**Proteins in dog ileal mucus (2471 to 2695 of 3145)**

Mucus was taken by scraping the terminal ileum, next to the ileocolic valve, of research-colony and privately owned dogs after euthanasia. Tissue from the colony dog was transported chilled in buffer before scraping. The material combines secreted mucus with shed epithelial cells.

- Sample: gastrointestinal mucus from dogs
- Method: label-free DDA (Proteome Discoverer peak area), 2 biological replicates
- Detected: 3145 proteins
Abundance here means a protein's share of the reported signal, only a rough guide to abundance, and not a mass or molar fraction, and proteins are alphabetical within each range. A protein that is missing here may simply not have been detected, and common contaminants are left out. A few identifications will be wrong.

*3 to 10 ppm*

| symbol | description |
| --- | --- |
| A0A5F4D5X0 | Uncharacterized protein |
| ABCB8 | ATP binding cassette subfamily B member 8 |
| ABRACL | ABRA C-terminal like |
| ACADSB | Acyl-CoA dehydrogenase short/branched chain |
| ACOT6 | Acyl-CoA thioesterase 6 |
| AGL | Glycogen debranching enzyme |
| AGO1 | Argonaute RISC component 1 |
| AGPAT5 | 1-acylglycerol-3-phosphate O-acyltransferase 5 |
| ANO10 | Anoctamin |
| AP3M1 | AP-3 complex subunit mu-1 |
| AQR | RNA helicase aquarius |
| ARHGEF16 | Rho guanine nucleotide exchange factor 16 |
| ARHGEF2 | Rho guanine nucleotide exchange factor 2 |
| ARL2 | Uncharacterized protein |
| ASAH2 | Neutral ceramidase |
| ASMTL | Acetylserotonin O-methyltransferase like |
| BCAS2 | BCAS2 pre-mRNA processing factor |
| BRD4 | Bromodomain containing 4 |
| BTF3 | Transcription factor BTF3 |
| C17orf49 | Chromosome 17 open reading frame 49 |
| C1H19orf12 | Chromosome 1 C19orf12 homolog |
| CARD6 | Caspase recruitment domain family member 6 |
| CARKD | ATP-dependent (S)-NAD(P)H-hydrate dehydratase |
| CC2D1A | Coiled-coil and C2 domain containing 1A |
| CCDC88B | Non-specific serine/threonine protein kinase |
| CDC5L | Cell division cycle 5 like |
| CDK20 | Cyclin dependent kinase 20 |
| CDK5RAP3 | CDK5 regulatory subunit associated protein 3 |
| CDK6 | Cyclin dependent kinase 6 |
| CDK9 | Cyclin dependent kinase 9 |
| CELF1 | CUGBP Elav-like family member 1 |
| CEP192 | Centrosomal protein 192 |
| CERS6 | Ceramide synthase 6 |
| CHCHD3 | MICOS complex subunit |
| CKAP4 | Cytoskeleton associated protein 4 |
| CLYBL | Citrate lyase beta like |
| COG4 | Component of oligomeric golgi complex 4 |
| COLGALT1 | Collagen beta(1-O)galactosyltransferase 1 |
| COMMD3 | RING-type domain-containing protein |
| COPG2 | Coatomer subunit gamma |
| COPS5 | COP9 signalosome subunit 5 |
| CRYBG2 | Crystallin beta-gamma domain containing 2 |
| CSK | Tyrosine-protein kinase |
| CTBP2 | C-terminal binding protein 2 |
| CYTH1 | Cytohesin 1 |
| D2HGDH | D-2-hydroxyglutarate dehydrogenase |
| DDX19A | DEAD-box helicase 19A |
| DDX42 | DEAD-box helicase 42 |
| DHRS1 | Dehydrogenase/reductase 1 |
| DNAH9 | Dynein axonemal heavy chain 9 |
| DNAJC7 | DnaJ heat shock protein family (Hsp40) member C7 |
| DOCK5 | Dedicator of cytokinesis 5 |
| DPYSL3 | Dihydropyrimidinase like 3 |
| DQX1 | DEAQ-box RNA dependent ATPase 1 |
| DSTN | Destrin, actin depolymerizing factor |
| ECE1 | Endothelin converting enzyme 1 |
| ECHDC1 | Ethylmalonyl-CoA decarboxylase 1 |
| ECPAS | Ecm29 proteasome adaptor and scaffold |
| EEF1E1 | GST C-terminal domain-containing protein |
| EIF1B | Eukaryotic translation initiation factor 1B |
| EIF2A | Eukaryotic translation initiation factor 2A |
| EMC3 | ER membrane protein complex subunit 3 |
| ENDOG | Endonuclease G |
| ERGIC2 | ERGIC and golgi 2 |
| EXOC1 | Exocyst complex component 1 |
| EXOC2 | Exocyst complex component 2 |
| EXOSC7 | Exosome component 7 |
| F2 | Prothrombin |
| FAM151A | Family with sequence similarity 151 member A |
| FAM151B | Family with sequence similarity 151 member B |
| FCGRT | Fc fragment of IgG receptor and transporter |
| FGR | Tyrosine-protein kinase |
| FKBP11 | Peptidylprolyl isomerase |
| FN3KRP | Fructosamine 3 kinase related protein |
| FUCA2 | Alpha-L-fucosidase 2 |
| GABARAPL2 | GABA type A receptor associated protein like 2 |
| GAN | Gigaxonin |
| GCN1 | GCN1 activator of EIF2AK4 |
| GFAP | Glial fibrillary acidic protein |
| GIMAP1 | GTPase, IMAP family member 1 |
| GLB1 | Beta-galactosidase |
| GMPR | GMP reductase |
| GPAA1 | Glycosylphosphatidylinositol anchor attachment 1 |
| GSK3B | Glycogen synthase kinase 3 beta |
| IARS2 | Isoleucyl-tRNA synthetase 2, mitochondrial |
| IBA57 | Iron-sulfur cluster assembly factor IBA57 |
| IER3IP1 | Uncharacterized protein |
| IGF1R | Tyrosine-protein kinase receptor |
| IPO9 | Importin 9 |
| ITFG1 | Integrin alpha FG-GAP repeat containing 1 |
| ITGB3 | Integrin beta |
| ITPR2 | Inositol 1,4,5-trisphosphate receptor type 2 |
| J9P2P0 | Rieske domain-containing protein |
| KIF13A | Kinesin family member 13A |
| KYAT3 | Kynurenine aminotransferase 3 |
| L2HGDH | L-2-hydroxyglutarate dehydrogenase |
| LDAH | Lipid droplet associated hydrolase |
| LEMD2 | LEM domain containing 2 |
| LGALS3 | Galectin |
| LIMS1 | LIM and senescent cell antigen-like-containing domain protein |
| LOC488622 | Uncharacterized protein |
| LOC489591 | Protein kinase domain-containing protein |
| LOC608096 | CS domain-containing protein |
| LYRM7 | LYR motif containing 7 |
| MACF1 | Microtubule actin crosslinking factor 1 |
| MAD2L1 | HORMA domain-containing protein |
| MAPKAPK3 | MAPK activated protein kinase 3 |
| MBD2 | Methyl-CpG binding domain protein 2 |
| MBLAC2 | Metallo-beta-lactamase domain containing 2 |
| MBNL3 | Muscleblind like splicing regulator 3 |
| MBOAT7 | Membrane bound O-acyltransferase domain containing 7 |
| MECR | Mitochondrial trans-2-enoyl-CoA reductase |
| MEMO1 | Mediator of cell motility 1 |
| MICALL2 | MICAL like 2 |
| MNDA | Myeloid cell nuclear differentiation antigen |
| MOSPD2 | Motile sperm domain containing 2 |
| MRPL1 | Mitochondrial ribosomal protein L1 |
| MRPL21 | Mitochondrial ribosomal protein L21 |
| MRPL47 | Mitochondrial ribosomal protein L47 |
| MRPS14 | Uncharacterized protein |
| MRPS21 | Mitochondrial ribosomal protein S21 |
| MRPS31 | Mitochondrial ribosomal protein S31 |
| MRPS34 | Mitochondrial ribosomal protein S34 |
| MRPS7 | Mitochondrial ribosomal protein S7 |
| MTIF2 | Mitochondrial translational initiation factor 2 |
| MYO7A | Myosin VIIA |
| NADK2 | NAD kinase 2, mitochondrial |
| NAE1 | NEDD8-activating enzyme E1 regulatory subunit |
| NDUFB6 | NADH:ubiquinone oxidoreductase subunit B6 |
| NECAP1 | NECAP endocytosis associated 1 |
| NEDD4L | E3 ubiquitin-protein ligase |
| NELFB | Negative elongation factor complex member B |
| NEU1 | Neuraminidase 1 |
| NFKB1 | Nuclear factor NF-kappa-B p105 subunit |
| NIBAN1 | Niban apoptosis regulator 1 |
| NIPBL | Nipped-B protein |
| NIPSNAP1 | Nipsnap homolog 1 |
| NT5C | 5', 3'-nucleotidase, cytosolic |
| NUP58 | Nucleoporin 58 |
| NUP93 | Nuclear pore complex protein Nup93 |
| OASL | 2'-5' oligoadenylate synthetase-like 1 |
| OXA1L | OXA1L mitochondrial inner membrane protein |
| PAPOLA | Poly(A) polymerase |
| PAXBP1 | PAX3 and PAX7 binding protein 1 |
| PDK1 | Protein-serine/threonine kinase |
| PDS5B | PDS5 cohesin associated factor B |
| PEAK1 | Pseudopodium enriched atypical kinase 1 |
| PFKFB4 | 6-phosphofructo-2-kinase/fructose-2,6-biphosphatase 4 |
| PHPT1 | Phosphohistidine phosphatase 1 |
| PIEZO2 | Piezo-type mechanosensitive ion channel component |
| PIGK | GPI-anchor transamidase |
| PIP4K2A | Phosphatidylinositol-5-phosphate 4-kinase type 2 alpha |
| PPIL2 | Peptidylprolyl isomerase like 2 |
| PRPF4 | Pre-mRNA processing factor 4 |
| PRPF40A | Pre-mRNA processing factor 40 homolog A |
| PSTPIP2 | Proline-serine-threonine phosphatase interacting protein 2 |
| PTK2 | Protein tyrosine kinase 2 |
| PTK2B | Protein tyrosine kinase 2 beta |
| RANBP3 | RAN binding protein 3 |
| RBM26 | RNA binding motif protein 26 |
| RBM27 | Uncharacterized protein |
| RIPK3 | Protein kinase domain-containing protein |
| RNF213 | Ring finger protein 213 |
| RNF40 | E3 ubiquitin protein ligase |
| RPA1 | Replication protein A subunit |
| RPE | Ribulose-phosphate 3-epimerase |
| RPS6KA5 | Ribosomal protein S6 kinase |
| RUFY1 | RUN and FYVE domain containing 1 |
| SAFB | Scaffold attachment factor B |
| SEC62 | Translocation protein SEC62 |
| SEMA4B | Semaphorin 4B |
| SERHL2 | Serine hydrolase like 2 |
| SERPINA3 | Serpin family A member 3 |
| SERPINH1 | Serpin family H member 1 |
| SH3GL1 | SH3 domain containing GRB2 like 1, endophilin A2 |
| SH3GL2 | SH3 domain containing GRB2 like 2, endophilin A1 |
| SIN3A | SIN3 transcription regulator family member A |
| SLC12A2 | Solute carrier family 12 member 2 |
| SLC1A5 | Amino acid transporter |
| SLC6A20 | Solute carrier family 6 member 20 |
| SMARCA2 | SWI/SNF related, matrix associated, actin dependent regulator of chromatin, subfamily a, member 2 |
| SMCHD1 | Structural maintenance of chromosomes flexible hinge domain containing 1 |
| SNF8 | Vacuolar-sorting protein SNF8 |
| SNRNP40 | Small nuclear ribonucleoprotein U5 subunit 40 |
| SOD3 | Superoxide dismutase |
| SPG21 | SPG21 abhydrolase domain containing, maspardin |
| SREK1 | Splicing regulatory glutamic acid and lysine rich protein 1 |
| SSH3 | Slingshot protein phosphatase 3 |
| ST6GALNAC1 | ST6 N-acetylgalactosaminide alpha-2,6-sialyltransferase 1 |
| STAG2 | Stromal antigen 2 |
| STAMBP | STAM binding protein |
| STAT6 | Signal transducer and activator of transcription |
| STX3 | Syntaxin 3 |
| STX4 | Syntaxin 4 |
| STX5 | Syntaxin 5 |
| SYNJ2BP | PDZ domain-containing protein |
| TBC1D15 | TBC1 domain family member 15 |
| TBC1D23 | TBC1 domain family member 23 |
| TBRG4 | Transforming growth factor beta regulator 4 |
| TCAF2 | Peptidase M60 domain-containing protein |
| TJP3 | Tight junction protein ZO-3 |
| TMEM205 | Transmembrane protein 205 |
| TMEM97 | Transmembrane protein 97 |
| TOM1 | Target of myb1 membrane trafficking protein |
| TOM1L2 | Target of myb1 like 2 membrane trafficking protein |
| TRNT1 | tRNA nucleotidyl transferase 1 |
| TSFM | Elongation factor Ts, mitochondrial |
| TWF2 | Twinfilin actin binding protein 2 |
| UBE3A | Ubiquitin-protein ligase E3A |
| UGGT2 | UDP-glucose glycoprotein glucosyltransferase 2 |
| UMPS | Uridine monophosphate synthetase |
| USP10 | Ubiquitin carboxyl-terminal hydrolase |
| USP9X | UCH domain-containing protein |
| VARS2 | Valyl-tRNA synthetase 2, mitochondrial |
| VNN1 | Pantetheinase |
| VPS33B | VPS33B late endosome and lysosome associated |
| VPS51 | VPS51 subunit of GARP complex |
| WDR18 | WD repeat domain 18 |
| WDR26 | WD repeat domain 26 |
| WDR90 | Mitochondrial Rho GTPase |
| XRCC5 | X-ray repair cross complementing 5 |
| XYLB | Xylulokinase |
| YARS2 | Tyrosine--tRNA ligase |
| ZC3H18 | Zinc finger CCCH-type containing 18 |
| ZZEF1 | Zinc finger ZZ-type and EF-hand domain containing 1 |